Title: Gm27029 Predicted gene, 27029 in Mus musculus

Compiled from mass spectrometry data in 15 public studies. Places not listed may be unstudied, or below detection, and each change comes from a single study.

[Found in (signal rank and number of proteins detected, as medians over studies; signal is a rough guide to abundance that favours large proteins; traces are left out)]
• mini-oocytes: #1000 of 6000 (1 study)
• muscle: #830 of 3500 (1 study)
• full-grown oocytes: #1100 of 4200 (1 study)
• Th2 cells: #1700 of 7100 (1 study)
• right atrium: #1700 of 5500 (1 study)
• left atrium: #1700 of 5500 (1 study)
• thoracic aorta: #2200 of 7900 (1 study)
• right ventricle: #2100 of 5000 (2 studies, 1800 to 2300)
• thalamus: #2800 of 8800 (1 study)
• NIH-3T3 cells: #2500 of 6800 (1 study)
• left ventricle: #2300 of 4900 (2 studies, 2000 to 2500)
• AML12 cells: #2300 of 4100 (1 study)
• embryonic stem cells: #3100 of 5700 (2 studies, 2900 to 3300)
• fibroblasts: #4200 of 7900 (1 study)
• MIN6 cells: #5800 of 8300 (1 study)

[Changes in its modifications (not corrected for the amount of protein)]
• S201 phosphorylation (A2A4P3): 3T3-L1 adipocytes differentiated in culture from fibroblasts; BCNU and auranofin (2 h) vs untreated, both stimulated with insulin: 2.9× higher (n=4)
• S305 phosphorylation (A2A4P4): hippocampus of adult male C57BL/6N mice; pilocarpine-induced status epilepticus vs mock treatment, both 4 h after, diazepam given to both: 1.5× higher (n=4)
• S305 phosphorylation (A2A4P4): hippocampus of adult male C57BL/6N mice; pilocarpine-induced status epilepticus vs mock treatment, both 24 h after, diazepam given to both: 1.7× higher (n=4)